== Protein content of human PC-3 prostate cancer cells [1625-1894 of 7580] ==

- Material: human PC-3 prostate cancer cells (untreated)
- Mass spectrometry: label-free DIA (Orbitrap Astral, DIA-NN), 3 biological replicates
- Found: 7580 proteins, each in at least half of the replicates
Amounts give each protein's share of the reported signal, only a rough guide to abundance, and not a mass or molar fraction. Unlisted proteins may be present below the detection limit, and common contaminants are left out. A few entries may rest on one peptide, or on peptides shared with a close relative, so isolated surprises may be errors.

Glutaryl-CoA dehydrogenase, mitochondrial (GCDH) [Q92947]: 0.011%; ATP-dependent RNA helicase DHX30 (DHX30) [Q7L2E3]: 0.011%; Large ribosomal subunit protein mL43 (MRPL43) [Q8N983]: 0.011%; Adenosine 5'-monophosphoramidase HINT2 (HINT2) [Q9BX68]: 0.011%; U3 small nucleolar RNA-associated protein 14 homolog A (UTP14A) [Q9BVJ6]: 0.011%; Replication factor C subunit 4 (RFC4) [P35249]: 0.011%; ADP-ribosylation factor 6 (ARF6) [P62330]: 0.011%; NADH dehydrogenase [ubiquinone] 1 alpha subcomplex subunit 5 (NDUFA5) [Q16718]: 0.011%; NADH dehydrogenase [ubiquinone] 1 beta subcomplex subunit 4 (NDUFB4) [O95168]: 0.011%; Thioredoxin-related transmembrane protein 2 (TMX2) [Q9Y320]: 0.011%; ATP-dependent RNA helicase DDX54 (DDX54) [Q8TDD1]: 0.011%; IST1 homolog (IST1) [P53990]: 0.011%; ATPase family AAA domain-containing protein 3A (ATAD3A) [Q9NVI7]: 0.011%; Dipeptidyl peptidase 3 (DPP3) [Q9NY33]: 0.011%; E3 UFM1-protein ligase 1 (UFL1/KIFAP3) [O94874]: 0.011%; Proteasome activator complex subunit 3 (PSME3) [P61289]: 0.011%; Deoxynucleoside triphosphate triphosphohydrolase SAMHD1 (SAMHD1) [Q9Y3Z3]: 0.011%; U4/U6 small nuclear ribonucleoprotein Prp4 (PRPF4) [O43172]: 0.011%; Translation initiation factor eIF2B subunit beta (EIF2B2) [P49770]: 0.011%; 26S proteasome non-ATPase regulatory subunit 9 (PSMD9) [O00233]: 0.011%; NADPH:adrenodoxin oxidoreductase, mitochondrial (FDXR) [P22570]: 0.011%; Protein Red (IK) [Q13123]: 0.011%; Calpain-1 catalytic subunit (CAPN1) [P07384]: 0.011%; Mannosyl-oligosaccharide glucosidase (MOGS) [Q13724]: 0.011%; Acyl-protein thioesterase 2 (LYPLA2) [O95372]: 0.011%; cAMP-regulated phosphoprotein 19 (ARPP19) [P56211]: 0.011%; Pyridoxal phosphate homeostasis protein (PLPBP) [O94903]: 0.011%; Rap1 GTPase-activating protein 2 (RAP1GAP2) [Q684P5]: 0.011%; Protein phosphatase 1 regulatory subunit 12A (PPP1R12A) [O14974]: 0.011%.
Pyruvate dehydrogenase protein X component, mitochondrial (PDHX) [O00330]: 0.011%; Large ribosomal subunit protein mL38 (MRPL38) [Q96DV4]: 0.011%; Probable glutathione peroxidase 8 (GPX8) [Q8TED1]: 0.011%; Interferon-induced, double-stranded RNA-activated protein kinase (EIF2AK2) [P19525]: 0.011%; Chromobox protein homolog 5 (CBX5) [P45973]: 0.011%; DNA-directed RNA polymerase I subunit RPA49 (POLR1E) [Q9GZS1]: 0.011%; Protein S100-P (S100P) [P25815]: 0.011%; SEC23-interacting protein (SEC23IP) [Q9Y6Y8]: 0.011%; Anaphase-promoting complex subunit 1 (ANAPC1) [Q9H1A4]: 0.011%; Protein AATF (AATF) [Q9NY61]: 0.011%; Leucine-rich repeat-containing protein 40 (LRRC40) [Q9H9A6]: 0.011%; Plastin-1 (PLS1) [Q14651]: 0.011%; Sulfiredoxin-1 (SRXN1) [Q9BYN0]: 0.011%; Cytochrome c oxidase assembly factor 3 homolog, mitochondrial (COA3) [Q9Y2R0]: 0.011%; ADP-ribosylation factor-like protein 1 (ARL1) [P40616]: 0.011%; Small ribosomal subunit protein mS40 (MRPS18B) [Q9Y676]: 0.011%; Very-long-chain (3R)-3-hydroxyacyl-CoA dehydratase 3 (HACD3) [Q9P035]: 0.011%; Synapse-associated protein 1 (SYAP1) [Q96A49]: 0.011%; Zinc finger RNA-binding protein (ZFR) [Q96KR1]: 0.011%; Chromodomain-helicase-DNA-binding protein 1 (CHD1) [O14646]: 0.011%; Protein KRI1 homolog (KRI1) [Q8N9T8]: 0.011%; Heterogeneous nuclear ribonucleoprotein L (HNRNPL) [A0A3B3ITJ4]: 0.011%; Oxaloacetate tautomerase FAHD1, mitochondrial (FAHD1) [Q6P587]: 0.011%; Transcription elongation factor SPT4 (SUPT4H1) [P63272]: 0.011%; Transmembrane emp24 domain-containing protein 1 (TMED1) [Q13445]: 0.011%; Complex III assembly factor LYRM7 (LYRM7) [Q5U5X0]: 0.011%; Exosome complex component RRP42 (EXOSC7) [Q15024]: 0.011%; ER membrane protein complex subunit 2 (EMC2) [Q15006]: 0.011%; Glutathione reductase, mitochondrial (GSR) [P00390]: 0.011%.
Charged multivesicular body protein 1a (CHMP1A) [Q9HD42]: 0.011%; H/ACA ribonucleoprotein complex subunit 2 (NHP2) [Q9NX24]: 0.011%; U5 small nuclear ribonucleoprotein TSSC4 (TSSC4) [Q9Y5U2]: 0.011%; E3 ubiquitin-protein ligase CHIP (STUB1) [Q9UNE7]: 0.011%; BRO1 domain-containing protein BROX (BROX) [Q5VW32]: 0.011%; Dynactin subunit 1 (DCTN1) [Q14203]: 0.011%; Acyl-coenzyme A thioesterase 9, mitochondrial (ACOT9) [Q9Y305]: 0.011%; Xaa-Arg dipeptidase (PM20D2) [Q8IYS1]: 0.011%; RNA-binding protein 5 (RBM5/RBM10) [P52756]: 0.011%; CD63 antigen (CD63) [P08962]: 0.011%; Pyridoxal-dependent decarboxylase domain-containing protein 1 (PDXDC1) [Q6P996]: 0.011%; Glutaredoxin-related protein 5, mitochondrial (GLRX5) [Q86SX6]: 0.011%; Cullin-5 (CUL5) [Q93034]: 0.011%; Elongator complex protein 1 (ELP1) [O95163]: 0.011%; U6 snRNA-associated Sm-like protein LSm4 (LSM4) [Q9Y4Z0]: 0.011%; Nuclear cap-binding protein subunit 2 (NCBP2) [P52298]: 0.011%; Secernin-1 (SCRN1) [Q12765]: 0.011%; Bifunctional 3'-phosphoadenosine 5'-phosphosulfate synthase 2 (PAPSS2) [O95340]: 0.011%; Anaphase-promoting complex subunit 5 (ANAPC5) [Q9UJX4]: 0.01%; ATP-dependent RNA helicase DDX42 (DDX42) [Q86XP3]: 0.01%; Deoxycytidylate deaminase (DCTD) [P32321]: 0.01%; NADH dehydrogenase [ubiquinone] iron-sulfur protein 6, mitochondrial (NDUFS6) [O75380]: 0.01%; Methionine adenosyltransferase 2 subunit beta (MAT2B) [Q9NZL9]: 0.01%; NFU1 iron-sulfur cluster scaffold homolog, mitochondrial (NFU1) [Q9UMS0]: 0.01%; Retinol dehydrogenase 13 (RDH13) [Q8NBN7]: 0.01%; Threonine--tRNA ligase, mitochondrial (TARS2) [Q9BW92]: 0.01%; Membrane-associated progesterone receptor component 2 (PGRMC2) [O15173]: 0.01%; Phosphatidylinositol 5-phosphate 4-kinase type-2 gamma (PIP4K2C) [Q8TBX8]: 0.01%; ATP synthase F(0) complex subunit C1, mitochondrial (ATP5MC1/ATP5MC3/ATP5MC2) [P05496]: 0.01%.
MKI67 FHA domain-interacting nucleolar phosphoprotein (NIFK) [Q9BYG3]: 0.01%; Tight junction protein 1 (TJP1) [Q07157]: 0.01%; Dolichyl-diphosphooligosaccharide--protein glycosyltransferase subunit STT3B (STT3B) [Q8TCJ2]: 0.01%; Thymocyte nuclear protein 1 (THYN1) [Q9P016]: 0.01%; DnaJ homolog subfamily C member 11 (DNAJC11) [Q9NVH1]: 0.01%; Transmembrane 9 superfamily member 2 (TM9SF2) [Q99805]: 0.01%; Queuine tRNA-ribosyltransferase catalytic subunit 1 (QTRT1) [Q9BXR0]: 0.01%; Diacylglycerol O-acyltransferase 1 (DGAT1) [O75907]: 0.01%; Ubiquitin-like-conjugating enzyme ATG3 (ATG3) [Q9NT62]: 0.01%; Serine palmitoyltransferase 1 (SPTLC1) [O15269]: 0.01%; Dual specificity mitogen-activated protein kinase kinase 3 (MAP2K3) [P46734]: 0.01%; Peflin (PEF1) [Q9UBV8]: 0.01%; Protein cholesin (CHLSN) [Q9BRJ6]: 0.01%; Astrocytic phosphoprotein PEA-15 (PEA15) [Q15121]: 0.01%; Glutamate-rich WD repeat-containing protein 1 (GRWD1) [Q9BQ67]: 0.01%; KH homology domain-containing protein 4 (KHDC4) [Q7Z7F0]: 0.01%; Cell growth-regulating nucleolar protein (LYAR) [Q9NX58]: 0.01%; Nucleus accumbens-associated protein 1 (NACC1) [Q96RE7]: 0.01%; Pre-mRNA-splicing factor ISY1 homolog (ISY1) [Q9ULR0]: 0.01%; ATP-binding cassette sub-family F member 3 (ABCF3) [Q9NUQ8]: 0.01%; Ras-related protein R-Ras (RRAS) [P10301]: 0.01%; Nuclear nucleic acid-binding protein C1D (C1D) [Q13901]: 0.01%; Phosducin-like protein 3 (PDCL3) [Q9H2J4]: 0.01%; Nck-associated protein 1 (NCKAP1) [Q9Y2A7]: 0.01%; Mitochondrial glutamate carrier 1 (SLC25A22) [Q9H936]: 0.01%; Small ribosomal subunit protein mS33 (MRPS33) [Q9Y291]: 0.01%; UDP-glucose:glycoprotein glucosyltransferase 1 (UGGT1) [Q9NYU2]: 0.01%; Large ribosomal subunit protein uL1m (MRPL1) [Q9BYD6]: 0.01%; Reticulocalbin-3 (RCN3) [Q96D15]: 0.01%.
Lysine-specific demethylase 5C (KDM5C) [P41229]: 0.01%; Programmed cell death protein 4 (PDCD4) [Q53EL6]: 0.01%; DNA mismatch repair protein Msh6 (MSH6) [P52701]: 0.01%; Kinesin-1 heavy chain (KIF5B) [P33176]: 0.01%; Peroxisomal acyl-coenzyme A oxidase 1 (ACOX1) [Q15067]: 0.01%; Dual specificity mitogen-activated protein kinase kinase 2 (MAP2K2/MAP2K1) [P36507]: 0.01%; Ribosomal protein S6 kinase alpha-3 (RPS6KA3/RPS6KA2/RPS6KA1/…) [P51812]: 0.01%; Nuclear pore complex protein Nup214 (NUP214) [P35658]: 0.01%; Nuclear pore complex protein Nup107 (NUP107) [P57740]: 0.01%; Succinate dehydrogenase cytochrome b560 subunit, mitochondrial (SDHC) [Q99643]: 0.01%; Neutral cholesterol ester hydrolase 1 (NCEH1) [Q6PIU2]: 0.01%; Gelsolin (GSN) [P06396]: 0.01%; DnaJ homolog subfamily C member 2 (DNAJC2) [Q99543]: 0.01%; MICOS complex subunit MIC26 (APOO) [Q9BUR5]: 0.01%; Proton-transporting V-type ATPase complex assembly regulator TMEM9 (TMEM9) [Q9P0T7]: 0.01%; Protein O-mannosyl-transferase TMTC3 (TMTC3) [Q6ZXV5]: 0.01%; Chromatin accessibility complex protein 1 (CHRAC1) [Q9NRG0]: 0.01%; Translation initiation factor eIF2B subunit alpha (EIF2B1) [Q14232]: 0.01%; Polypyrimidine tract-binding protein 3 (PTBP3) [O95758]: 0.01%; U6 snRNA-associated Sm-like protein LSm2 (LSM2) [Q9Y333]: 0.01%; UBX domain-containing protein 4 (UBXN4) [Q92575]: 0.01%; Adapter molecule crk (CRK) [P46108]: 0.01%; Large ribosomal subunit protein uL22m (MRPL22) [Q9NWU5]: 0.01%; Sodium/potassium-transporting ATPase subunit beta-1 (ATP1B1) [P05026]: 0.01%; ER membrane protein complex subunit 5 (MMGT1) [Q8N4V1]: 0.01%; N-acetyl-D-glucosamine kinase (NAGK) [Q9UJ70]: 0.01%; Mitochondrial import inner membrane translocase subunit TIM14 (DNAJC19) [Q96DA6]: 0.01%; Ras-related protein Rap-2b (RAP2B) [P61225]: 0.01%; E3 SUMO-protein ligase RanBP2 (RANBP2/RGPD5/RGPD3/…) [P49792]: 0.01%.
Stromal membrane-associated protein 2 (SMAP2) [Q8WU79]: 0.01%; Protein arginine N-methyltransferase 3 (PRMT3) [O60678]: 0.01%; Isoamyl acetate-hydrolyzing esterase 1 homolog (IAH1) [Q2TAA2]: 0.01%; Translocator protein (TSPO) [P30536]: 0.01%; WD repeat-containing protein 3 (WDR3) [Q9UNX4]: 0.01%; Prefoldin subunit 4 (PFDN4) [Q9NQP4]: 0.01%; General transcription factor IIF subunit 2 (GTF2F2) [P13984]: 0.01%; 5'-3' exoribonuclease 2 (XRN2) [Q9H0D6]: 0.01%; Nucleolar protein 3 (NOL3) [O60936]: 0.01%; N-acylneuraminate cytidylyltransferase (CMAS) [Q8NFW8]: 0.01%; Splicing factor C9orf78 (C9orf78) [Q9NZ63]: 0.01%; Acyl-coenzyme A thioesterase 2, mitochondrial (ACOT2/ACOT1) [P49753]: 0.01%; Lysine-specific histone demethylase 1A (KDM1A) [O60341]: 0.01%; STE20-like serine/threonine-protein kinase (SLK) [Q9H2G2]: 0.01%; ATP-dependent zinc metalloprotease YME1L1 (YME1L1) [Q96TA2]: 0.01%; Core-binding factor subunit beta (CBFB) [Q13951]: 0.01%; COP9 signalosome complex subunit 7a (COPS7A) [Q9UBW8]: 0.01%; Tyrosine-protein phosphatase non-receptor type 11 (PTPN11) [Q06124]: 0.01%; Structural maintenance of chromosomes protein 1A (SMC1A) [Q14683]: 0.01%; Cytochrome c oxidase assembly protein COX20, mitochondrial (COX20) [Q5RI15]: 0.01%; WW domain-binding protein 2 (WBP2) [Q969T9]: 0.01%; Macrophage migration inhibitory factor (MIF) [A6MUU8]: 0.01%; Crk-like protein (CRKL) [P46109]: 0.01%; DNA mismatch repair protein Msh2 (MSH2) [P43246]: 0.01%; Deoxyribonuclease TATDN1 (TATDN1) [Q6P1N9]: 0.01%; Palmitoyl-protein thioesterase 1 (PPT1) [P50897]: 0.01%; SAP30-binding protein (SAP30BP) [Q9UHR5]: 0.0099%; Formin-like protein 2 (FMNL2) [Q96PY5]: 0.0099%; ADP-ribosylation factor 5 (ARF5) [P84085]: 0.0099%.
DNA-directed RNA polymerases I and III subunit RPAC1 (POLR1C) [O15160]: 0.0099%; Cilia- and flagella-associated protein 20 (CFAP20) [Q9Y6A4]: 0.0099%; L-2-hydroxyglutarate dehydrogenase, mitochondrial (L2HGDH) [Q9H9P8]: 0.0099%; Aldehyde dehydrogenase 1A1 (ALDH1A1) [P00352]: 0.0099%; Small ribosomal subunit protein mS27 (MRPS27) [Q92552]: 0.0099%; Xaa-Pro aminopeptidase 1 (XPNPEP1) [Q9NQW7]: 0.0099%; Dehydrogenase/reductase SDR family member 4 (DHRS4/DHRS4L2) [Q9BTZ2]: 0.0099%; Guanine nucleotide-binding protein-like 3 (GNL3) [Q9BVP2]: 0.0099%; Man(5)GlcNAc(2)-PP-dolichol translocation protein RFT1 (RFT1) [Q96AA3]: 0.0099%; Transcription initiation factor IIB (GTF2B) [Q00403]: 0.0099%; Tricarboxylate transport protein, mitochondrial (SLC25A1) [P53007]: 0.0099%; cDNA FLJ31479 fis, clone NT2NE2001634, moderately similar to NADH-UBIQUINONE OXIDOREDUCTASE 9 KD SUBUNIT (Q96DP0): 0.0099%; Nuclear factor NF-kappa-B p100 subunit (NFKB2) [Q00653]: 0.0099%; Protein VAC14 homolog (VAC14) [Q08AM6]: 0.0099%; Mitogen-activated protein kinase 14 (MAPK14) [Q16539]: 0.0099%; UDP-N-acetylhexosamine pyrophosphorylase (UAP1) [Q16222]: 0.0099%; ADP-ribosylation factor-like protein 3 (ARL3) [P36405]: 0.0099%; Tropomyosin 1 (TPM1) [B7Z596]: 0.0099%; Signal-induced proliferation-associated 1-like protein 1 (SIPA1L1/SIPA1L3/SIPA1L2) [O43166]: 0.0099%; DNA-directed RNA polymerase II subunit RPB1 (POLR2A) [P24928]: 0.0098%; Carbonic anhydrase 9 (CA9) [Q16790]: 0.0098%; Protein NipSnap homolog 1 (NIPSNAP1) [Q9BPW8]: 0.0098%; Leydig cell tumor 10 kDa protein homolog (C19orf53) [Q9UNZ5]: 0.0098%; Partner of Y14 and mago (PYM1) [Q9BRP8]: 0.0098%; Uveal autoantigen with coiled-coil domains and ankyrin repeats (UACA) [Q9BZF9]: 0.0098%; Transmembrane protein 205 (TMEM205) [Q6UW68]: 0.0098%; Double-strand break repair protein MRE11 (MRE11) [P49959]: 0.0098%; NEDD8-activating enzyme E1 catalytic subunit (UBA3) [Q8TBC4]: 0.0098%; Trinucleotide repeat containing adaptor 6B (TNRC6B) [H0Y720]: 0.0098%.
3-mercaptopyruvate sulfurtransferase (MPST) [P25325]: 0.0098%; Torsin-1A-interacting protein 1 (TOR1AIP1) [Q5JTV8]: 0.0098%; Proline-rich AKT1 substrate 1 (AKT1S1) [Q96B36]: 0.0098%; Golgi phosphoprotein 3-like (GOLPH3L) [Q9H4A5]: 0.0098%; Polyadenylate-binding protein-interacting protein 2 (PAIP2) [Q9BPZ3]: 0.0098%; Metaxin-1 (MTX1) [Q13505]: 0.0098%; WD40 repeat-containing protein SMU1 (SMU1) [Q2TAY7]: 0.0098%; Polypeptide N-acetylgalactosaminyltransferase 2 (GALNT2) [Q10471]: 0.0097%; Small ribosomal subunit protein mS26 (MRPS26) [Q9BYN8]: 0.0097%; sn-1-specific diacylglycerol lipase ABHD11 (ABHD11) [Q8NFV4]: 0.0097%; Atypical kinase COQ8A, mitochondrial (COQ8A) [Q8NI60]: 0.0097%; Small ribosomal subunit protein uS11m (MRPS11) [P82912]: 0.0097%; Chronophin (PDXP) [Q96GD0]: 0.0097%; GRIP1-associated protein 1 (GRIPAP1) [Q4V328]: 0.0097%; Large ribosomal subunit protein uL24m (MRPL24) [Q96A35]: 0.0097%; E3 ubiquitin-protein ligase ZNF598 (ZNF598) [Q86UK7]: 0.0097%; Probable E3 ubiquitin-protein ligase IRF2BPL (IRF2BPL) [Q9H1B7]: 0.0097%; Metal cation symporter ZIP14 (SLC39A14) [Q15043]: 0.0097%; Alpha-soluble NSF attachment protein (NAPA) [P54920]: 0.0097%; N-terminal Xaa-Pro-Lys N-methyltransferase 1 (NTMT1) [Q9BV86]: 0.0097%; E3 ubiquitin-protein ligase RNF113A (RNF113A) [O15541]: 0.0097%; Dehydrogenase/reductase SDR family member 7 (DHRS7) [Q9Y394]: 0.0096%; V-type proton ATPase subunit G 1 (ATP6V1G1) [O75348]: 0.0096%; AP-1 complex subunit beta-1 (AP1B1) [Q10567]: 0.0096%; GRB10-interacting GYF protein 2 (GIGYF2) [Q6Y7W6]: 0.0096%; COP9 signalosome complex subunit 4 (COPS4) [Q9BT78]: 0.0096%; Calcineurin B homologous protein 1 (CHP1) [Q99653]: 0.0096%; Isochorismatase domain-containing protein 2 (ISOC2) [Q96AB3]: 0.0096%; Pyrroline-5-carboxylate reductase 1, mitochondrial (PYCR1) [P32322]: 0.0096%.
Nuclear pore complex protein Nup153 (NUP153) [P49790]: 0.0096%; Disintegrin and metalloproteinase domain-containing protein 10 (ADAM10) [O14672]: 0.0096%; Ankyrin repeat domain-containing protein 30B (ANKRD30B) [Q9BXX2]: 0.0096%; Aspartate--tRNA ligase, mitochondrial (DARS2) [Q6PI48]: 0.0096%; Alpha-adducin (ADD1) [P35611]: 0.0096%; UPF0598 protein C8orf82 (C8orf82) [Q6P1X6]: 0.0096%; Alkyldihydroxyacetonephosphate synthase, peroxisomal (AGPS) [O00116]: 0.0096%; Protein BRICK1 (BRK1) [Q8WUW1]: 0.0096%; Protein transport protein Sec16A (SEC16A) [O15027]: 0.0096%; GPI-anchor transamidase component PIGS (PIGS) [Q96S52]: 0.0096%; ATP-dependent DNA/RNA helicase DHX36 (DHX36) [Q9H2U1]: 0.0095%; ERI1 exoribonuclease 3 (ERI3) [O43414]: 0.0095%; Ubiquitin carboxyl-terminal hydrolase 9Y (USP9Y/USP9X) [O00507]: 0.0095%; Succinate--CoA ligase [ADP-forming] subunit beta, mitochondrial (SUCLA2) [Q9P2R7]: 0.0095%; Shootin-1 (SHTN1) [A0MZ66]: 0.0095%; GDP-fucose protein O-fucosyltransferase 1 (POFUT1) [Q9H488]: 0.0095%; Signal recognition particle subunit SRP72 (SRP72) [O76094]: 0.0095%; ADP/ATP translocase 3 (SLC25A6) [P12236]: 0.0095%; CCR4-NOT transcription complex subunit 1 (CNOT1) [A5YKK6]: 0.0095%; V-type proton ATPase subunit E 1 (ATP6V1E1/ATP6V1E2) [P36543]: 0.0095%; Exosome RNA helicase MTR4 (MTREX) [P42285]: 0.0095%; Nucleobindin-1 (NUCB1) [Q02818]: 0.0095%; Na(+)/H(+) exchange regulatory cofactor NHE-RF2 (NHERF2) [Q15599]: 0.0095%; Heat shock factor protein 1 (HSF1) [Q00613]: 0.0095%; Malonate--CoA ligase ACSF3, mitochondrial (ACSF3) [Q4G176]: 0.0094%; Nuclear factor 1 C-type (NFIC) [P08651]: 0.0094%; Zinc finger CCCH domain-containing protein 14 (ZC3H14) [Q6PJT7]: 0.0094%; Ubiquitin-conjugating enzyme E2 D1 (UBE2D1/UBE2D4) [P51668]: 0.0094%; Large ribosomal subunit protein bL9m (MRPL9) [Q9BYD2]: 0.0094%.
Peptidyl-prolyl cis-trans isomerase FKBP9 (FKBP9) [O95302]: 0.0094%; Cell cycle control protein 50B (TMEM30B/TMEM30A) [Q3MIR4]: 0.0094%; Heat shock protein family A (Hsp70) member 8 (HSPA8) [A8K7Q2]: 0.0094%; Double-strand-break repair protein rad21 homolog (RAD21) [O60216]: 0.0094%; 3'(2'),5'-bisphosphate nucleotidase 1 (BPNT1) [O95861]: 0.0094%; Endoplasmic reticulum junction formation protein lunapark (LNPK) [Q9C0E8]: 0.0094%; Ataxin-10 (ATXN10) [Q9UBB4]: 0.0094%; Mitochondrial fission 1 protein (FIS1) [Q9Y3D6]: 0.0094%; BTB/POZ domain-containing protein KCTD16 (KCTD16/KCTD12) [Q68DU8]: 0.0094%.